# Effect of interferon on proteins co-immunoprecipitated with endogenous ADAR1 in human Flp-In T-REx 293 cells

Interferon switches on hundreds of antiviral genes, including the p150 isoform of the RNA-editing enzyme ADAR1, which unlike nuclear p110 is found largely in the cytoplasm. This comparison asks which proteins are recovered differently in anti-ADAR1 immunoprecipitates from interferon-treated versus untreated HEK293-derived cells.

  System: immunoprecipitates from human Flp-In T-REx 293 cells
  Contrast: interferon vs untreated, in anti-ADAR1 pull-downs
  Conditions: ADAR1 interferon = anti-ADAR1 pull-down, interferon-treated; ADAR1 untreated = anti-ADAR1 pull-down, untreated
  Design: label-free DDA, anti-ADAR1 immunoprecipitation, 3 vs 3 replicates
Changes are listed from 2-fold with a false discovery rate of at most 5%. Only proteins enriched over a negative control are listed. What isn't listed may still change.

Of 600 proteins compared, 6 were higher and 5 lower in “ADAR1 interferon” than in “ADAR1 untreated”.

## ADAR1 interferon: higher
gene,protein,fold_change
OAS3,2'-5'-oligoadenylate synthase 3,57x

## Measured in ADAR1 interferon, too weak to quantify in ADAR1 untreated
symbol,name,replicates_detected
OASL,2'-5'-oligoadenylate synthase-like protein,3/3
HERC5,E3 ISG15--protein ligase HERC5,3/3
MX2,Interferon-induced GTP-binding protein Mx2,3/3
HELZ2,3'-5' exoribonuclease HELZ2,3/3
DTX3L,E3 ubiquitin-protein ligase DTX3L,3/3

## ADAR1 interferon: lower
gene_name,protein,fold_change
EMD,Emerin,7.7x
PRKRA,Interferon-inducible double-stranded RNA-dependent protein kinase activator A,2.7x
STAU2,Double-stranded RNA-binding protein Staufen homolog 2,2.5x

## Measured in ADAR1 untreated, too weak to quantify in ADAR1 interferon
gene,protein,replicates_detected
FUBP3,Far upstream element-binding protein 3,3/3
LMNB1,Lamin-B1,3/3

The proteins gained after interferon are classic interferon-stimulated gene products: OAS3, OASL, MX2, HERC5, HELZ2 and DTX3L. Because interferon raises their cellular levels, greater recovery may partly reflect higher abundance rather than stronger association with ADAR1. Lower recovery of the dsRNA-binding proteins PACT (PRKRA) and Staufen-2 and of the nuclear envelope proteins emerin and lamin B1 is also seen.